# Small polar metabolites of the fat fraction of human breast milk, reversed-phase LC-MS, positive ion mode

Breast milk was pumped by fasting mothers in the morning and separated by centrifugation into a cream (fat) layer and a skim layer. This sample is the fat layer. The study looks at how milk compounds might influence the infant gut microbiome and later adiposity. Positive-mode reversed-phase LC-MS favours small polar molecules, so triglycerides, the bulk of milk fat, are largely outside what it measures.

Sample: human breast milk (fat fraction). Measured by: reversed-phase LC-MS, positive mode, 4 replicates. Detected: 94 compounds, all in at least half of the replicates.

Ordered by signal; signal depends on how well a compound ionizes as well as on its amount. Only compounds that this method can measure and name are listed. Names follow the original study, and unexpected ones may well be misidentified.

| molecule | found in |
| --- | --- |
| Phosphocholine | 4/4 |
| Glycerophosphocholine | 4/4 |
| Carnitine | 4/4 |
| Choline | 4/4 |
| Creatine | 4/4 |
| Creatinine | 4/4 |
| Hexose | 4/4 |
| Betaine | 4/4 |
| Glucosamine or Mannosamine | 4/4 |
| Disaccharide | 4/4 |
| Arginine | 4/4 |
| Histidine | 4/4 |
| Proline | 4/4 |
| Leucine | 4/4 |
| Uric acid | 4/4 |
| Isobutyrylcarnitine | 4/4 |
| Spermidine | 4/4 |
| CAR 3:0 | 4/4 |
| Phenylalanine | 4/4 |
| Pantothenic acid | 4/4 |
| Lactic acid | 4/4 |
| Nicotinamide mononucleotide | 4/4 |
| Taurine | 4/4 |
| Isoleucine | 4/4 |
| Methylhistidine | 4/4 |
| Glutamine | 4/4 |
| Hippuric acid | 4/4 |
| Trigonelline | 4/4 |
| Tryptophan | 4/4 |
| Threonine or Homoserine | 4/4 |
| 2-Aminoadipic acid or N-Methylglutamic acid | 4/4 |
| Methionine | 4/4 |
| Isocytosine | 4/4 |
| Pyridoxal | 4/4 |
| Pyroglutamic acid | 4/4 |
| Alanine or Sarcosine | 4/4 |
| Cytidine | 4/4 |
| Pipecolic acid | 4/4 |
| Serine | 4/4 |
| Deoxycarnitine | 4/4 |
| Phosphate | 4/4 |
| Lysine | 4/4 |
| Guanine | 4/4 |
| CMP | 4/4 |
| Nicotinamide | 4/4 |
| Citrulline | 4/4 |
| GABA | 4/4 |
| Stachydrine | 4/4 |
| Urocanic acid | 4/4 |
| Spermine | 4/4 |
| Glycine | 4/4 |
| N1-Methyl-4-pyridone-5-carboxamide | 4/4 |
| Cystine | 4/4 |
| Aspartic acid | 4/4 |
| 5-Aminolevulinic acid | 4/4 |
| N-alpha-Acetyllysine | 4/4 |
| Uridine | 4/4 |
| Ornithine | 4/4 |
| Ergothioneine | 4/4 |
| Kynurenine | 4/4 |
| Cytosine | 4/4 |
| Isovalerylcarnitine | 4/4 |
| Kynurenic acid | 4/4 |
| Glutathione disulfide | 4/4 |
| Hydroxyhippuric acid | 4/4 |
| Dihydrouracil | 4/4 |
| CAR 5:0;OH | 4/4 |
| LPE 18:1 | 4/4 |
| N1-Methyl-2-pyridone-5-carboxamide | 4/4 |
| 2-Oxoglutaric acid | 4/4 |
| Quinic acid | 4/4 |
| Adenine | 4/4 |
| LPC 18:2 | 4/4 |
| 4-Guanidinobutanoic acid | 4/4 |
| Cyclic ADP-ribose | 4/4 |
| 3'-CMP | 4/4 |
| Leucylproline | 4/4 |
| CAR 8:0 | 4/4 |
| Quinolinic acid | 4/4 |
| N-Formyl-5-hydroxykynurenamine | 4/4 |
| 2-Hydroxyglutaric acid | 4/4 |
| Xanthurenic acid | 4/4 |
| N-Acetylarginine | 4/4 |
| LL-2,6-Diaminopimelic acid | 3/4 |
| LPE 18:0 | 4/4 |
| Nicotinamide N-oxide | 4/4 |
| N-Acetylaspartic acid | 4/4 |
| Anthranilic acid | 4/4 |
| LPE 22:6 | 3/4 |
| 3-Ureidopropionic acid | 4/4 |
| 3-Hydroxykynurenine | 4/4 |
| Cystathionine | 3/4 |
| 5-Hydroxytryptophan | 4/4 |
| LPC 16:0 | 2/4 |

Water-soluble choline compounds (phosphocholine, glycerophosphocholine, choline) and carnitine dominate, much as in whole milk. Most of these polar metabolites probably come from aqueous phase trapped in the cream layer rather than from the fat globules themselves.